== Cbln2, Cerebellin-2 in Mus musculus ==

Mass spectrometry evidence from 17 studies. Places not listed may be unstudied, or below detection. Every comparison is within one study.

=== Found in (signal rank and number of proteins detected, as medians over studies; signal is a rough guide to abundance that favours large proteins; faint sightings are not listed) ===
somatosensory cortex | #140 of 250 (1 study)
cerebrospinal fluid | #960 of 2100 (2 studies, 760 to 1100)
microglia | #2800 of 6800 (4 studies, 1600 to 3600)
hypothalamus | #2200 of 3600 (2 studies, 17 to 4500)
astrocytes | #3000 of 6200 (1 study)
prefrontal cortex | #2800 of 5100 (1 study)
cerebral cortex | #3700 of 6800 (1 study)
retina | #3800 of 6100 (1 study)
blood myeloid cells | #4000 of 6000 (1 study)
brain | #4900 of 7800 (3 studies, 4000 to 5700)

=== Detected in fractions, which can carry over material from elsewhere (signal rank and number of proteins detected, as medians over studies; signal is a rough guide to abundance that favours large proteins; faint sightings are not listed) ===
brain, peptide fraction (molecular weight cut-off filtrate) | #150 of 630 (1 study)

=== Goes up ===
pexidartinib (PLX3397) microglia depletion vs untreated control, in cerebrospinal fluid of 3-month-old C57BL/6J mice: 1.5× (n=9)

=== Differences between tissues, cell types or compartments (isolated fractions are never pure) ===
kidney vs brain, in Mus musculus: 8.2× lower (n=2)
liver vs brain, in Mus musculus: 5.5× lower (n=2)